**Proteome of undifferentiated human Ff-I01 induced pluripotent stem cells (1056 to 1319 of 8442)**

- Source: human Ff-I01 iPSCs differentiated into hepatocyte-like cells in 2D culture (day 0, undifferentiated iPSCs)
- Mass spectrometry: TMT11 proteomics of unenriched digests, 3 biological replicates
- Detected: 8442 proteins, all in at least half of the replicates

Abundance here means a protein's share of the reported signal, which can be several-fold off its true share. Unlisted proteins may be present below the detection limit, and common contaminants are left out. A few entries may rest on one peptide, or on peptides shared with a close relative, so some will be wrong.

| rank | gene name | amount (%) |
| --- | --- | --- |
| 1056 | CSNK2A1 | 0.02 |
| 1057 | KYAT3 | 0.02 |
| 1058 | CSTF1 | 0.02 |
| 1059 | SMARCD1 | 0.02 |
| 1060 | PSMB7 | 0.02 |
| 1061 | UFC1 | 0.02 |
| 1062 | CGN | 0.02 |
| 1063 | EXOSC10 | 0.02 |
| 1064 | ME2 | 0.02 |
| 1065 | FTO | 0.02 |
| 1066 | TXNDC12 | 0.02 |
| 1067 | COPG1 | 0.02 |
| 1068 | CHORDC1 | 0.02 |
| 1069 | PRPSAP2 | 0.02 |
| 1070 | QDPR | 0.02 |
| 1071 | METAP2 | 0.02 |
| 1072 | PTBP2 | 0.02 |
| 1073 | SMARCE1 | 0.02 |
| 1074 | ALDH2 | 0.02 |
| 1075 | BZW2 | 0.02 |
| 1076 | PRPF31 | 0.02 |
| 1077 | SRSF10 | 0.02 |
| 1078 | SRM | 0.02 |
| 1079 | GFPT2 | 0.02 |
| 1080 | GATD3 | 0.02 |
| 1081 | CLPX | 0.02 |
| 1082 | CZIB | 0.02 |
| 1083 | DTYMK | 0.02 |
| 1084 | CAPZA2 | 0.02 |
| 1085 | SEC13 | 0.02 |
| 1086 | WDR82 | 0.02 |
| 1087 | CLASP1 | 0.02 |
| 1088 | HACL1 | 0.02 |
| 1089 | OXCT1 | 0.02 |
| 1090 | SEC23IP | 0.02 |
| 1091 | SLC2A1 | 0.02 |
| 1092 | KRAS | 0.02 |
| 1093 | RFC5 | 0.02 |
| 1094 | CHAMP1 | 0.02 |
| 1095 | UCHL5 | 0.02 |
| 1096 | CPNE1 | 0.02 |
| 1097 | CSTF3 | 0.019 |
| 1098 | SART1 | 0.019 |
| 1099 | UBLCP1 | 0.019 |
| 1100 | PARN | 0.019 |
| 1101 | OAT | 0.019 |
| 1102 | CCDC6 | 0.019 |
| 1103 | PTPN13 | 0.019 |
| 1104 | PPP1R7 | 0.019 |
| 1105 | NOMO2 | 0.019 |
| 1106 | USP10 | 0.019 |
| 1107 | AP1G1 | 0.019 |
| 1108 | ATP6V1E1 | 0.019 |
| 1109 | MRPL11 | 0.019 |
| 1110 | ARPC1B | 0.019 |
| 1111 | WDR18 | 0.019 |
| 1112 | DKC1 | 0.019 |
| 1113 | ARL2 | 0.019 |
| 1114 | STAU1 | 0.019 |
| 1115 | CDC73 | 0.019 |
| 1116 | PTGR1 | 0.019 |
| 1117 | EXOC7 | 0.019 |
| 1118 | EWSR1 | 0.019 |
| 1119 | RBPMS | 0.019 |
| 1120 | MIX23 | 0.019 |
| 1121 | ENO2 | 0.019 |
| 1122 | HEXB | 0.019 |
| 1123 | VDAC3 | 0.019 |
| 1124 | GAA | 0.019 |
| 1125 | TXNDC17 | 0.019 |
| 1126 | NUCB1 | 0.019 |
| 1127 | U2AF2 | 0.019 |
| 1128 | UNC45A | 0.019 |
| 1129 | MCMBP | 0.019 |
| 1130 | GPX4 | 0.019 |
| 1131 | CD2AP | 0.019 |
| 1132 | AIF1L | 0.019 |
| 1133 | PSME1 | 0.019 |
| 1134 | MTPN | 0.019 |
| 1135 | ACSL3 | 0.019 |
| 1136 | WDR12 | 0.019 |
| 1137 | HARS2 | 0.019 |
| 1138 | ACSL4 | 0.018 |
| 1139 | RRS1 | 0.018 |
| 1140 | TTC1 | 0.018 |
| 1141 | MRPL39 | 0.018 |
| 1142 | ACTB | 0.018 |
| 1143 | NT5DC1 | 0.018 |
| 1144 | CLUH | 0.018 |
| 1145 | MAPK1 | 0.018 |
| 1146 | PABPC4 | 0.018 |
| 1147 | B4DLN1 | 0.018 |
| 1148 | XPNPEP1 | 0.018 |
| 1149 | DNAJC9 | 0.018 |
| 1150 | RAP1B | 0.018 |
| 1151 | IMPA1 | 0.018 |
| 1152 | ATP6V1B2 | 0.018 |
| 1153 | HNRNPH3 | 0.018 |
| 1154 | DNMT1 | 0.018 |
| 1155 | EIF3G | 0.018 |
| 1156 | STOML2 | 0.018 |
| 1157 | POLR2E | 0.018 |
| 1158 | SAR1A | 0.018 |
| 1159 | PES1 | 0.018 |
| 1160 | STRN4 | 0.018 |
| 1161 | AP3D1 | 0.018 |
| 1162 | DHX30 | 0.018 |
| 1163 | BLMH | 0.018 |
| 1164 | SMS | 0.018 |
| 1165 | STXBP2 | 0.018 |
| 1166 | AGL | 0.018 |
| 1167 | FLOT1 | 0.018 |
| 1168 | CPSF3 | 0.018 |
| 1169 | TATDN1 | 0.018 |
| 1170 | MTA2 | 0.018 |
| 1171 | EBNA1BP2 | 0.018 |
| 1172 | ALDH6A1 | 0.018 |
| 1173 | ELAC2 | 0.018 |
| 1174 | TNPO3 | 0.018 |
| 1175 | WAPL | 0.018 |
| 1176 | NMT1 | 0.018 |
| 1177 | PPP5C | 0.018 |
| 1178 | RBM26 | 0.018 |
| 1179 | CORO1B | 0.018 |
| 1180 | RNF20 | 0.018 |
| 1181 | RAI14 | 0.018 |
| 1182 | CMAS | 0.018 |
| 1183 | RAB2A | 0.018 |
| 1184 | NTPCR | 0.018 |
| 1185 | PRPF3 | 0.017 |
| 1186 | ANK3 | 0.017 |
| 1187 | PCMT1 | 0.017 |
| 1188 | SEPT10 | 0.017 |
| 1189 | NACC1 | 0.017 |
| 1190 | CTNNBL1 | 0.017 |
| 1191 | NAA10 | 0.017 |
| 1192 | GNL2 | 0.017 |
| 1193 | LETM1 | 0.017 |
| 1194 | EIF2AK2 | 0.017 |
| 1195 | PFDN1 | 0.017 |
| 1196 | RPAP3 | 0.017 |
| 1197 | MANF | 0.017 |
| 1198 | EIF4A2 | 0.017 |
| 1199 | BOP1 | 0.017 |
| 1200 | MIA3 | 0.017 |
| 1201 | UFL1 | 0.017 |
| 1202 | PFDN6 | 0.017 |
| 1203 | IK | 0.017 |
| 1204 | SAP18 | 0.017 |
| 1205 | MOV10 | 0.017 |
| 1206 | MAP1S | 0.017 |
| 1207 | ELP2 | 0.017 |
| 1208 | RTN4 | 0.017 |
| 1209 | UQCRB | 0.017 |
| 1210 | DNAAF5 | 0.017 |
| 1211 | HMBS | 0.017 |
| 1212 | FAM98B | 0.017 |
| 1213 | WBP11 | 0.017 |
| 1214 | SYMPK | 0.017 |
| 1215 | CTBP2 | 0.017 |
| 1216 | DLAT | 0.017 |
| 1217 | RAP1GDS1 | 0.017 |
| 1218 | TSNAX | 0.017 |
| 1219 | PTCD3 | 0.017 |
| 1220 | NXF1 | 0.017 |
| 1221 | ARHGAP1 | 0.017 |
| 1222 | RAB6A | 0.017 |
| 1223 | GMFB | 0.017 |
| 1224 | UBXN7 | 0.017 |
| 1225 | PYCR2 | 0.017 |
| 1226 | MAP4K4 | 0.017 |
| 1227 | COX5B | 0.017 |
| 1228 | ZFR | 0.017 |
| 1229 | SEC24C | 0.017 |
| 1230 | CNP | 0.017 |
| 1231 | SH3PXD2B | 0.017 |
| 1232 | GATAD2A | 0.017 |
| 1233 | HAT1 | 0.017 |
| 1234 | GRSF1 | 0.017 |
| 1235 | MPST | 0.017 |
| 1236 | GPX1 | 0.017 |
| 1237 | MRPS22 | 0.017 |
| 1238 | BCAS2 | 0.017 |
| 1239 | CTBP1 | 0.017 |
| 1240 | KPNA3 | 0.017 |
| 1241 | BAG6 | 0.017 |
| 1242 | NUP50 | 0.017 |
| 1243 | HSPB1 | 0.017 |
| 1244 | ZC3H14 | 0.017 |
| 1245 | ARPC1A | 0.017 |
| 1246 | GTPBP1 | 0.017 |
| 1247 | CROCC | 0.017 |
| 1248 | MAT2B | 0.017 |
| 1249 | SNX12 | 0.017 |
| 1250 | ERC1 | 0.017 |
| 1251 | GTF3C4 | 0.017 |
| 1252 | DARS2 | 0.017 |
| 1253 | POU5F1 | 0.017 |
| 1254 | GTF2F2 | 0.017 |
| 1255 | GOLGA4 | 0.016 |
| 1256 | DHFR | 0.016 |
| 1257 | SALL4 | 0.016 |
| 1258 | DHX36 | 0.016 |
| 1259 | CHD7 | 0.016 |
| 1260 | TRIM24 | 0.016 |
| 1261 | RIDA | 0.016 |
| 1262 | MRPS7 | 0.016 |
| 1263 | PTPA | 0.016 |
| 1264 | MT-CO2 | 0.016 |
| 1265 | STAG2 | 0.016 |
| 1266 | RCC1 | 0.016 |
| 1267 | LGALS1 | 0.016 |
| 1268 | RPLP1 | 0.016 |
| 1269 | GET3 | 0.016 |
| 1270 | TACC3 | 0.016 |
| 1271 | SNRPD3 | 0.016 |
| 1272 | TRIM33 | 0.016 |
| 1273 | DDAH2 | 0.016 |
| 1274 | FKBP8 | 0.016 |
| 1275 | TPD52L2 | 0.016 |
| 1276 | DOCK7 | 0.016 |
| 1277 | BPTF | 0.016 |
| 1278 | PPP6R3 | 0.016 |
| 1279 | TBCE | 0.016 |
| 1280 | FAF1 | 0.016 |
| 1281 | TBL1XR1 | 0.016 |
| 1282 | EIF2B1 | 0.016 |
| 1283 | CPD | 0.016 |
| 1284 | CIRBP | 0.016 |
| 1285 | PPA2 | 0.016 |
| 1286 | PPIH | 0.016 |
| 1287 | HTATSF1 | 0.016 |
| 1288 | ERBB2 | 0.016 |
| 1289 | OSBP | 0.016 |
| 1290 | PTPN23 | 0.016 |
| 1291 | EEF1E1 | 0.016 |
| 1292 | RNPS1 | 0.016 |
| 1293 | CUTA | 0.016 |
| 1294 | GCDH | 0.016 |
| 1295 | TRIOBP | 0.016 |
| 1296 | RBM10 | 0.016 |
| 1297 | PRP4K | 0.016 |
| 1298 | GALNT7 | 0.016 |
| 1299 | ARFIP1 | 0.016 |
| 1300 | UBE3A | 0.016 |
| 1301 | PRDX4 | 0.016 |
| 1302 | UACA | 0.016 |
| 1303 | ANXA2 | 0.016 |
| 1304 | LUZP1 | 0.016 |
| 1305 | TMED9 | 0.016 |
| 1306 | RAE1 | 0.016 |
| 1307 | TUBB3 | 0.016 |
| 1308 | NUP37 | 0.016 |
| 1309 | RPS25 | 0.016 |
| 1310 | SKIC8 | 0.016 |
| 1311 | XPOT | 0.016 |
| 1312 | SUGP2 | 0.016 |
| 1313 | WDR3 | 0.016 |
| 1314 | EFL1 | 0.016 |
| 1315 | MOGS | 0.016 |
| 1316 | PPP3CA | 0.016 |
| 1317 | TRIP11 | 0.016 |
| 1318 | ANKFY1 | 0.016 |
| 1319 | LLGL1 | 0.016 |